## NID1 Nidogen-1, Homo sapiens (entries 1 to 250 of 752)

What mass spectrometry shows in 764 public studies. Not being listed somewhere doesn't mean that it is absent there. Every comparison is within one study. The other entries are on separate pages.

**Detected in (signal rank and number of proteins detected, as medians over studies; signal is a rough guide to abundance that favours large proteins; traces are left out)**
• inner limiting membrane: #6 of 670 (1 study)
• epiretinal membrane: #10 of 1200 (1 study)
• placental villi: #19 of 3200 (1 study)
• glomerulus: #23 of 1600 (6 studies, 16 to 74)
• lens capsule: #16 of 680 (2 studies, 12 to 21)
• midbrain organoids: #53 of 6300 (1 study)
• placental villi (Homo sapiens with Zika virus): #41 of 3200 (1 study)
• glomeruli: #21 of 790 (5 studies, 15 to 58)
• cardiac organoids: #50 of 3900 (1 study)
• decidua: #36 of 1900 (1 study)
• iris: #58 of 2800 (1 study)
• enteroids: #88 of 6300 (1 study)
• myotubes: #57 of 2500 (1 study)
• trigeminal ganglion: #59 of 2300 (1 study)
• stem cell-derived cardiomyocyte aggregates: #97 of 4000 (1 study)
• temporal artery: #110 of 4200 (1 study)
• cardiac microtissue: #98 of 3300 (1 study)
• breast lobules: #52 of 900 (1 study)
• kidney tubules: #130 of 5000 (1 study)
• intestine: #96 of 2600 (1 study)
• umbilical artery: #44 of 500 (1 study)
• occipital artery: #130 of 4200 (1 study)
• coronary artery: #63 of 880 (1 study)
• testis: #100 of 2000 (1 study)
• mammary gland: #71 of 950 (1 study)
• visceral adipose tissue: #110 of 2300 (3 studies, 71 to 220)
• craniopharyngioma: #140 of 3600 (1 study)
• cerebral arteries: #51 of 430 (1 study)
• subcutaneous adipose tissue: #140 of 3100 (4 studies, 36 to 190)
• choroid plexus organoids: #220 of 6300 (1 study)
• adipocytes: #170 of 3700 (2 studies, 150 to 190)
• iPSC-derived cardioids: #190 of 4600 (1 study)
• anterior lens capsule: #210 of 5500 (1 study)
• nasal mucosa: #150 of 2400 (2 studies, 120 to 170)
• thoracic aorta: #250 of 6800 (1 study)
• kidney tubulointerstitium: #250 of 6800 (1 study)
• synovial membrane: #260 of 7000 (1 study)
• sural nerve: #97 of 920 (1 study)
• tubulointerstitium: #120 of 1300 (1 study)
• prostate: #170 of 2500 (5 studies, 140 to 1300)
• left atrial appendage: #160 of 2200 (1 study)
• amniotic fluid: #150 of 1700 (2 studies, 90 to 200)
• lung fibroblasts on scaffold: #71 of 390 (1 study)
• uterosacral ligament: #110 of 870 (1 study)
• myocardium: #200 of 2800 (1 study)
• thyroid gland: #240 of 4100 (2 studies, 230 to 240)
• pancreatic neuroendocrine neoplasm: #360 of 7000 (1 study)
• platelets: #240 of 3100 (7 studies, 120 to 400)
• vestibular schwannoma: #100 of 530 (1 study)
• prostate cancer organoids: #370 of 7100 (1 study)
• medulloblastoma tumor: #400 of 8300 (1 study)
• urine: #120 of 700 (16 studies, middle half 81 to 150)
• lentoid bodies: #420 of 8700 (1 study)
• adrenal gland: #360 of 6300 (3 studies, 150 to 820)
• paraganglioma: #270 of 3500 (1 study)
• chorionic villi: #160 of 1100 (2 studies, 150 to 160)
• kidney: #260 of 3000 (9 studies, middle half 170 to 290)
• exocrine pancreas parenchyma: #240 of 2500 (1 study)
• interventricular septum: #370 of 5400 (1 study)
• skin dermal-epidermal junction: #150 of 920 (1 study)
• medulloblastoma: #450 of 7700 (2 studies, 380 to 510)
• medulla oblongata: #280 of 2900 (1 study)
• blood platelets: #270 of 2600 (4 studies, 190 to 370)
• appendix: #240 of 2000 (1 study)
• olfactory mucosa: #320 of 3300 (1 study)
• cerebral organoids: #450 of 6500 (6 studies, 85 to 3600)
• breast: #260 of 2300 (6 studies, 80 to 490)
• dermis: #240 of 1800 (2 studies, 99 to 380)
• pancreatic tumor: #410 of 5100 (4 studies, 340 to 480)
• intracranial artery: #120 of 420 (1 study)
• metastatic tumor: #260 of 2100 (1 study)
• skull bone marrow: #380 of 4300 (1 study)
• maternal-fetal contact region: #210 of 1200 (1 study)
• peripheral nerve: #130 of 450 (1 study)
• outer annulus fibrosus: #240 of 1500 (1 study)
• amnion: #280 of 2100 (1 study)
• left ventricle: #440 of 5000 (5 studies, 290 to 930)
• colon submucosa/wall: #340 of 3000 (1 study)
• kidney cortex: #430 of 4600 (2 studies, 420 to 440)
• alveoli: #240 of 1400 (1 study)
• spleen: #370 of 3200 (1 study)
• heart: #320 of 2400 (6 studies, 150 to 1000)
• type 2 skeletal muscle fibers: #290 of 1900 (1 study)
• thyroid: #290 of 1900 (2 studies, 210 to 370)
• iPSC-derived endothelial cells: #550 of 6700 (1 study)
• colon organoids: #470 of 4800 (2 studies, 76 to 860)
• colon: #450 of 4300 (8 studies, middle half 270 to 1200)
• alveolar type 2 epithelial cells: #360 of 2600 (1 study)
• left ventricle myocardium: #370 of 2700 (3 studies, 160 to 730)
• pheochromocytoma cells: #440 of 3600 (1 study)
• type 1 skeletal muscle fibers: #320 of 1900 (1 study)
• fibroblastic foci: #380 of 2700 (1 study)
• endothelial colony forming cells: #670 of 8300 (1 study)
• meninges: #390 of 2800 (2 studies, 190 to 580)
• pancreatic stroma: #340 of 2000 (1 study)
• lymph node perfusate: #300 of 1500 (1 study)
• brain capillary: #160 of 390 (1 study)
• Burkitt lymphoma tumor: #550 of 4900 (1 study)
• occipital cortex: #490 of 3800 (1 study)
• right atrial appendage: #500 of 3900 (1 study)
• skull: #520 of 4200 (2 studies, 180 to 860)
• prostate tumor xenograft: #310 of 1500 (1 study)
• tumor: #640 of 6200 (1 study)
• kidney organoids: #510 of 3800 (2 studies, 490 to 530)
• iPSC-derived astrocytes (Homo sapiens with JC polyomavirus): #720 of 7600 (1 study)
• colon mucosa: #520 of 3700 (4 studies, 290 to 1300)
• endometrial organoids: #280 of 1100 (1 study)
• pleura: #640 of 5500 (1 study)
• palmar fascia: #110 of 160 (1 study)
• gastric tumor stroma: #360 of 1500 (1 study)
• meningioma: #300 of 1100 (1 study)
• heart left ventricle: #580 of 4000 (4 studies, 260 to 920)
• breast tumor: #560 of 3700 (6 studies, 400 to 1900)
• iPSC-derived cardiomyocyte differentiation culture: #610 of 4400 (1 study)
• lung: #510 of 3100 (11 studies, middle half 340 to 840)
• ovarian carcinoma: #620 of 4400 (1 study)
• trophoblast stem cells: #620 of 4400 (1 study)
• cerebrospinal fluid: #270 of 820 (26 studies, middle half 230 to 440)
• pancreatic islets: #660 of 4700 (3 studies, 400 to 2200)
• pancreas: #580 of 3600 (6 studies, 170 to 1700)
• lung adenocarcinoma: #680 of 4800 (2 studies, 610 to 760)
• esophagus: #760 of 5800 (3 studies, 610 to 860)
• lymph: #160 of 250 (1 study)
• 3D bone model: #580 of 3300 (1 study)
• urinary bladder: #560 of 3100 (2 studies, 250 to 880)
• dermal microvascular endothelial cells: #850 of 6500 (1 study)
• pancreatic tumor stroma: #460 of 1900 (1 study)
• skin: #570 of 2900 (11 studies, middle half 380 to 940)
• skeletal muscle fibers: #490 of 2200 (7 studies, 320 to 1300)
• iPSC-derived neurons: #910 of 7400 (2 studies, 710 to 1100)
• embryo: #370 of 1200 (1 study)
• intestinal organoid monolayers (Homo sapiens with microbial community): #860 of 6300 (1 study)
• placenta barrier model: #910 of 7000 (1 study)
• adrenal medulla: #540 of 2400 (1 study)
• metastatic pancreatic ductal adenocarcinoma tumor: #910 of 7000 (1 study)
• femoral artery: #660 of 3600 (1 study)
• epithelium overlying fibroblastic foci: #560 of 2500 (1 study)
• liver metastasis: #980 of 7000 (1 study)
• melanoma tumor: #610 of 2700 (1 study)
• ileum: #710 of 3500 (1 study)
• pericytes (Homo sapiens with Severe acute respiratory syndrome coronavirus 2): #990 of 6500 (1 study)
• bile duct: #840 of 4600 (1 study)
• skeletal muscle: #580 of 2100 (17 studies, middle half 360 to 680)
• internal thoracic artery endothelial cells: #690 of 3000 (1 study)
• pericytes: #1000 of 6500 (1 study)
• blood plasma: #370 of 840 (7 studies, 160 to 590)
• peripheral blood mononuclear cells: #1000 of 6300 (3 studies, 520 to 1200)
• muscle-tendon tissue: #700 of 3000 (1 study)
• aqueous humor: #500 of 1500 (2 studies, 490 to 520)
• hepatocyte-like cells: #740 of 3300 (1 study)
• high-grade glioma: #760 of 3500 (2 studies, 690 to 830)
• retina: #840 of 4100 (2 studies, 300 to 1400)
• right ventricle myocardium: #680 of 2600 (1 study)
• cortical neurons: #620 of 2200 (1 study)
• iPSC-derived astrocytes: #1100 of 6800 (4 studies, 250 to 1500)
• myospheres: #670 of 2500 (1 study)
• epidermis: #700 of 2600 (1 study)
• endometrium: #860 of 4000 (1 study)
• brainstem organoids: #750 of 3000 (1 study)
• pericytes (Homo sapiens with Human immunodeficiency virus 1 with Severe acute respiratory syndrome coronavirus 2): #1100 of 6500 (1 study)
• blood outgrowth endothelial cells: #1300 of 8300 (1 study)
• temporal lobe: #850 of 3800 (1 study)
• carotid atherosclerotic plaque: #760 of 3000 (2 studies, 470 to 1100)
• lung tumor: #960 of 4700 (5 studies, 700 to 1600)
• pelvis: #1000 of 5400 (1 study)
• feces: #350 of 610 (1 study)
• left atrium: #1000 of 5300 (1 study)
• white matter: #1000 of 5200 (2 studies, 800 to 1300)
• glioblastoma: #950 of 4300 (4 studies, 340 to 5800)
• thrombus: #610 of 1800 (2 studies, 500 to 710)
• lung alveoli: #610 of 1700 (1 study)
• perirhinal cortex: #1000 of 4900 (1 study)
• colorectal tumor: #950 of 4000 (5 studies, 490 to 1700)
• aortic endothelial cells: #1200 of 6100 (2 studies, 540 to 1900)
• mitral valve: #670 of 1900 (2 studies, 220 to 1100)
• abdominal aorta: #380 of 600 (1 study)
• liver endothelial cells: #1400 of 8400 (1 study)
• parietal cortex: #990 of 3700 (1 study)
• brain microvascular endothelial cells: #1200 of 4900 (5 studies, 620 to 2700)
• medulla-derived Silk-Ovarioids: #400 of 580 (1 study)
• pancreatic tumor epithelium: #950 of 3200 (1 study)
• dermal lymphatic endothelial cells: #1100 of 4600 (1 study)
• vertebra: #1300 of 5700 (1 study)
• oral squamous cell carcinoma: #1100 of 4600 (1 study)
• lymphoma cell lines: #1600 of 9100 (1 study)
• liver spheroids: #1300 of 5900 (1 study)
• naive pluripotent stem cells: #1100 of 4300 (1 study)
• right atrium: #1300 of 5200 (2 studies, 1200 to 1400)
• vertebra bone marrow: #1300 of 5400 (1 study)
• SGBS preadipocytes: #900 of 2600 (1 study)
• carotid artery: #820 of 2200 (1 study)
• ovarian tumor: #1500 of 7300 (3 studies, 640 to 2100)
• CA1 region of hippocampus: #1300 of 5300 (1 study)
• pelvis bone marrow: #1300 of 5500 (1 study)
• iPSC-derived cardiomyocytes: #1000 of 3300 (7 studies, 440 to 2600)
• lens: #570 of 980 (1 study)
• olfactory bulb: #1000 of 3000 (2 studies, 860 to 1100)
• cardiac endothelial cells: #1700 of 8400 (1 study)
• Hep3B2.1-7 cells: #1500 of 6600 (1 study)
• ovary: #1100 of 3600 (2 studies, 750 to 1500)
• iPSC-derived retinal pigment epithelium: #1600 of 7600 (1 study)
• iPSC-derived midbrain progenitor cells: #1500 of 6700 (1 study)
• melanoma: #1600 of 7300 (3 studies, 330 to 2700)
• motor cortex: #1000 of 3000 (1 study)
• prefrontal cortex: #1700 of 8500 (1 study)
• colorectal adenoma: #1400 of 5200 (2 studies, 1200 to 1600)
• exocrine pancreas: #1500 of 5800 (2 studies, 500 to 2400)
• Huh7 xenograft tumor (Homo sapiens with Mus musculus): #1300 of 4400 (1 study)
• mature scar: #720 of 1400 (1 study)
• ChiPS4 cells: #1200 of 3900 (1 study)
• tonsil: #1400 of 5000 (1 study)
• anus: #1000 of 2600 (1 study)
• frontal cortex: #1200 of 3700 (3 studies, 800 to 1400)
• entorhinal cortex: #1400 of 4800 (1 study)
• inner annulus fibrosus: #630 of 970 (1 study)
• mesenchymal stem cells: #1600 of 6300 (1 study)
• iPSC-derived cardiac cells: #1700 of 6800 (1 study)
• skin mast cells: #1100 of 2900 (1 study)
• induced hepatocytes: #1600 of 5900 (1 study)
• umbilical vein endothelial cells: #1600 of 5900 (3 studies, 690 to 2000)
• kidney endothelial cells: #2000 of 8500 (1 study)
• brain: #1400 of 4500 (4 studies, 500 to 2800)
• lung endothelial cells: #2000 of 8500 (1 study)
• hESC-derived organoids: #1800 of 7200 (1 study)
• cerebral cortex: #1600 of 5500 (4 studies, 1300 to 3600)
• teratoma: #1300 of 3400 (1 study)
• coronary artery endothelial cells: #1500 of 4700 (3 studies, 720 to 2200)
• head and neck squamous cell carcinoma tumor: #2100 of 9200 (1 study)
• placenta: #870 of 1600 (3 studies, 62 to 900)
• surgical drain fluid: #900 of 1700 (1 study)
• embryonic stem cells: #1700 of 6000 (4 studies, 480 to 4000)
• hippocampus: #1400 of 4200 (3 studies, 1400 to 1600)
• brainstem: #1400 of 4000 (1 study)
• transplanted colon organoids: #1500 of 4700 (1 study)
• lung microvascular endothelial cells: #1500 of 4600 (1 study)
• MD55A3 cells: #2000 of 7700 (1 study)
• H9 embryonic stem cells: #1600 of 4600 (1 study)
• adipose tissue mast cells: #1300 of 3000 (1 study)
• astrocytes: #1800 of 5600 (1 study)
• proximal colon: #920 of 1600 (1 study)
• pancreatic duct-like organoids: #1700 of 5200 (2 studies, 1600 to 1800)
• lymph node: #1100 of 2000 (1 study)
• brain endothelial cells: #2200 of 8500 (1 study)
• Huh7 cells (Homo sapiens with Severe acute respiratory syndrome coronavirus 2): #1800 of 5900 (2 studies, 730 to 2900)
• aortic valve: #1500 of 3800 (1 study)
• stem cell-derived islets: #1600 of 4700 (1 study)
• glioblastoma tumor: #1300 of 3100 (1 study)
• drain fluid: #930 of 1500 (1 study)
• distal colon: #960 of 1600 (1 study)
• pancreatic β-like cell spheroids: #1200 of 2400 (1 study)